Mus musculus Lactb2, Endoribonuclease LACTB2 (entries 1 to 178 of 357)

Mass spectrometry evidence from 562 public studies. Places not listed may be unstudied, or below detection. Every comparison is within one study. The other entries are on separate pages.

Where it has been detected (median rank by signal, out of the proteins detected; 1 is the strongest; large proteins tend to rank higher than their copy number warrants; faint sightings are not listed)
kidney tubules; #240 of 6100 (2 studies, 210 to 270)
kidney; #230 of 4600 (29 studies, middle half 180 to 360)
hepatocytes; #420 of 3600 (6 studies, 260 to 1000)
liver; #480 of 4300 (99 studies, middle half 370 to 670)
primary hepatocytes; #670 of 4900 (2 studies, 620 to 730)
urine; #480 of 2000 (1 study)
glomerulus; #730 of 4200 (5 studies, 360 to 1500)
kidney cortex; #510 of 1700 (2 studies, 180 to 840)
kidney (Mus musculus with Mouse kidney parvovirus); #560 of 2100 (1 study)
gastruloids; #950 of 5000 (1 study)
muscle-tendon junction; #800 of 3400 (1 study)
CGR8 cells; #1100 of 6000 (1 study)
blastocyst; #940 of 4400 (3 studies, 510 to 1300)
C2C12 myoblasts; #590 of 1700 (1 study)
nucleus pulposus; #930 of 4300 (1 study)
reprogrammed hepatocytes; #900 of 3800 (1 study)
cultured microglia; #1300 of 7000 (1 study)
gastrocnemius muscle; #890 of 3400 (5 studies, 210 to 1800)
reticulocytes; #670 of 1900 (1 study)
AML12 cells; #990 of 4100 (3 studies, 790 to 1600)
visceral adipose tissue; #1300 of 6300 (2 studies, 980 to 1500)
kidney glomerulus; #1500 of 8800 (1 study)
diaphragm; #1300 of 6100 (1 study)
glomeruli; #1700 of 9700 (1 study)
BV-2 cells; #1300 of 6000 (5 studies, 840 to 3500)
pancreas; #1400 of 7000 (3 studies, 1400 to 1500)
thoracic aorta; #1500 of 7900 (1 study)
adipose tissue; #1400 of 6500 (1 study)
subcutaneous adipose tissue; #1400 of 6200 (2 studies, 1200 to 1500)
rectus femoris muscle; #910 of 2700 (1 study)
cancer-associated fibroblasts; #1300 of 5500 (1 study)
B16-F10 cells; #1500 of 7400 (1 study)
pluripotent stem cells; #1500 of 7000 (1 study)
soleus muscle; #1200 of 4500 (6 studies, 980 to 1800)
quadriceps muscle; #1200 of 4200 (2 studies, 720 to 1600)
small cell lung cancer cells; #1400 of 5700 (1 study)
embryonic stem cells; #1300 of 4900 (26 studies, middle half 860 to 1600)
brown adipose tissue; #1300 of 4500 (10 studies, middle half 1100 to 1600)
IMG microglial cells; #1700 of 7700 (2 studies, 1100 to 2200)
renal proximal tubule cells; #850 of 2000 (1 study)
tenocytes; #1500 of 6200 (1 study)
epididymal white adipose tissue; #1300 of 4800 (5 studies, 1000 to 1400)
peripheral nerve; #1000 of 2900 (1 study)
muscle; #1100 of 3500 (1 study)
hepatoma cells; #1800 of 8600 (1 study)
microglia; #1500 of 6000 (9 studies, middle half 1100 to 1700)
Th2 cells; #1700 of 7200 (2 studies, 1600 to 1800)
submandibular gland; #1300 of 3900 (1 study)
cortex; #1400 of 4600 (2 studies, 690 to 2100)
C2C12 cells; #1700 of 6100 (2 studies, 1000 to 2300)
gonadal adipose tissue; #1700 of 6400 (1 study)
ML-1 cells; #1800 of 7000 (1 study)
subcutaneous white adipose tissue; #1700 of 6100 (3 studies, 1200 to 1700)
MH22a cells; #1700 of 6300 (1 study)
sublingual gland; #1400 of 3900 (1 study)
peritoneal macrophages; #1800 of 6800 (1 study)
sciatic nerve; #1600 of 5500 (6 studies, 1200 to 1800)
calvarial osteoblasts; #1600 of 4800 (1 study)
Hepa 1-6 cells; #1800 of 6100 (2 studies, 1700 to 1900)
podocytes; #1700 of 5500 (2 studies, 1200 to 2200)
lung fibroblasts; #2000 of 7100 (1 study)
bone marrow-derived macrophages; #1800 of 6100 (9 studies, middle half 1500 to 2100)
pancreatic islets; #1800 of 5700 (6 studies, 1200 to 2100)
alveolar type 2 cells; #1400 of 3700 (1 study)
pancreatic cancer organoids; #1700 of 5100 (1 study)
intestine; #1800 of 6000 (4 studies, 1700 to 4000)
small intestine; #2000 of 6900 (1 study)
liver sinusoidal endothelial cells; #1900 of 6500 (1 study)
BMA3.1A7 cells; #1800 of 5500 (1 study)
cerebellum; #1900 of 6000 (5 studies, 1400 to 3700)
C2C12 myotubes; #1500 of 3700 (4 studies, 970 to 2700)
macrophages; #1800 of 5500 (2 studies, 1200 to 2400)
astrocytes; #2000 of 6800 (2 studies, 1800 to 2200)
N9 microglia; #2000 of 6300 (1 study)
abscess interface (Mus musculus with Staphylococcus aureus); #1200 of 2200 (1 study)
cerebrospinal fluid; #1100 of 1800 (1 study)
lens fiber cells; #1200 of 2400 (1 study)
Paneth cells (Mus musculus with Salmonella enterica); #1700 of 4600 (1 study)
left ventricle; #1700 of 4900 (4 studies, 1400 to 2100)
aorta; #1700 of 4400 (3 studies, 1300 to 1700)
skeletal muscle; #1500 of 3600 (11 studies, middle half 1200 to 1900)
colon (Mus musculus with Citrobacter rodentium); #1700 of 4700 (1 study)
Paneth cells; #1700 of 4600 (1 study)
primary myoblasts; #2000 of 6000 (1 study)
lymph node T cells; #2100 of 7000 (1 study)
bone marrow inflammatory monocytes; #2100 of 6700 (1 study)
immortalized bone marrow-derived macrophages; #1800 of 5100 (3 studies, 1700 to 2100)
tendon; #1600 of 3600 (1 study)
LM3 cells; #2000 of 5800 (1 study)
CD4+ T cells; #2200 of 7100 (7 studies, 1900 to 4300)
Hoxb8-derived macrophages; #1900 of 5100 (2 studies, 1700 to 2100)
right atrium; #1900 of 5500 (2 studies, 1800 to 2100)
dorsal root ganglion; #2300 of 7900 (3 studies, 1600 to 2700)
heart; #1800 of 4400 (22 studies, middle half 1500 to 2100)
left atrium; #1900 of 5300 (2 studies, 1800 to 2100)
preosteoclasts; #2000 of 5600 (1 study)
lung; #2100 of 6300 (15 studies, middle half 1700 to 2200)
J774A.1 cells; #2100 of 5900 (1 study)
right ventricle; #1900 of 4900 (3 studies, 1400 to 2100)
large intestine; #2300 of 7300 (1 study)
NIH-3T3 cells; #1800 of 4600 (6 studies, 920 to 2400)
cortical astrocytes; #2200 of 6500 (1 study)
RAW264.7 cells; #2000 of 5100 (4 studies, 1600 to 2100)
spleen; #2500 of 8100 (7 studies, 2400 to 4300)
intestinal organoids; #2000 of 5300 (2 studies, 2000 to 2100)
brain endothelial cells; #2100 of 5500 (3 studies, 2000 to 2200)
pericytes; #2000 of 5000 (1 study)
pancreatic epithelial cells; #2100 of 5400 (1 study)
B16 cells; #2100 of 5600 (1 study)
3T3-L1 adipocytes; #1300 of 2200 (1 study)
stomach; #2500 of 7700 (3 studies, 2000 to 3100)
heart left ventricle; #2000 of 5000 (3 studies, 1500 to 2100)
gonadal white adipocytes; #2500 of 7600 (1 study)
CD8+ T cells; #2400 of 6700 (11 studies, middle half 2000 to 2600)
spinal cord neural stem cells; #2100 of 5400 (1 study)
embryonic fibroblasts; #2300 of 6400 (20 studies, middle half 1900 to 2800)
activated splenocytes; #2000 of 5000 (1 study)
LLC cells; #2100 of 5500 (1 study)
midbrain; #2100 of 5100 (1 study)
γδT17 cells; #2300 of 6100 (1 study)
primary neurons; #2800 of 9200 (1 study)
RAW264.7 cells (Mus musculus with Streptococcus suis); #1600 of 2800 (1 study)
jejunum; #2200 of 5400 (3 studies, 1800 to 2500)
lymph node fibroblastic reticular cells; #1600 of 2800 (1 study)
tibialis anterior muscle; #1300 of 2000 (3 studies, 880 to 1700)
natural killer cells; #2100 of 4600 (2 studies, 1800 to 2400)
CLU177 cells; #2000 of 4100 (1 study)
embryo; #2300 of 5400 (2 studies, 1500 to 3100)
ovary; #2600 of 6900 (2 studies)
forebrain; #2700 of 7600 (1 study)
splenic red pulp macrophages; #2500 of 6400 (1 study)
fibroblasts; #2800 of 7900 (1 study)
spinal cord stem cell cultures; #2200 of 4900 (1 study)
distal colon; #2400 of 6000 (1 study)
cardiomyocytes; #2400 of 5800 (2 studies, 2000 to 2700)
proximal colon; #2400 of 5900 (1 study)
Ba/F3 cells; #2200 of 4900 (3 studies, 2000 to 2500)
prostate; #1700 of 3100 (2 studies, 1500 to 2000)
mesangial cells; #1900 of 3500 (1 study)
glomerular endothelial cells; #2000 of 4000 (1 study)
T cells; #2600 of 6800 (2 studies, 2300 to 2900)
bEnd.3 cells; #2300 of 5300 (2 studies, 1800 to 2800)
spinal cord; #2300 of 5300 (2 studies, 2300 to 2400)
heart infarct border zone; #1700 of 2900 (1 study)
lung adenocarcinoma cells; #2400 of 5500 (1 study)
NCU10K cells; #1900 of 3600 (1 study)
iKras PDAC cells; #2300 of 5100 (1 study)
pancreatic cancer cells; #2700 of 7100 (1 study)
lung tumor; #2400 of 5500 (1 study)
mIMCD-3 cells; #2300 of 5100 (2 studies, 1700 to 3000)
colon; #2600 of 6100 (6 studies, 1200 to 3900)
skin fibroblasts; #2400 of 5400 (1 study)
naive CD4+ T cells; #2100 of 4200 (2 studies, 1900 to 2400)
T-cell blasts; #2100 of 4100 (1 study)
colon epithelial cells; #2700 of 6800 (3 studies, 2200 to 2800)
cecum; #2200 of 4200 (1 study)
forearm bone; #2700 of 6400 (1 study)
hematopoietic progenitor cells; #2700 of 6600 (1 study)
gastric epithelial cells; #2200 of 4400 (1 study)
thalamus; #3200 of 8800 (1 study)
oocytes and preimplantation embryos; #1800 of 2600 (1 study)
retinal progenitor cells; #2400 of 4700 (1 study)
NSC-34 cells; #2800 of 6300 (1 study)
cerebral cortex; #2900 of 6900 (6 studies, 2400 to 4200)
pelvis; #2800 of 6100 (1 study)
neuroblastoma tumor; #3300 of 8200 (2 studies, 2200 to 4300)
muscle stem cells; #2800 of 5900 (2 studies, 2200 to 3400)
small intestine epithelium; #2400 of 4200 (2 studies, 2000 to 2700)
hypothalamus; #2900 of 6300 (5 studies, 1600 to 4500)
femur; #2900 of 6200 (1 study)
nucleus accumbens; #2700 of 5400 (1 study)
naive CD8+ T cells; #2400 of 4300 (1 study)
Neuro-2a cells; #3200 of 7200 (2 studies, 2200 to 4100)
bone marrow neutrophils; #2200 of 3400 (1 study)
cytotoxic T cells; #3000 of 6600 (5 studies, 2500 to 3100)
thymus; #3300 of 7900 (2 studies, 3200 to 3400)
blood progenitor cells; #3400 of 8300 (1 study)
hippocampus; #2700 of 5200 (15 studies, middle half 2400 to 3200)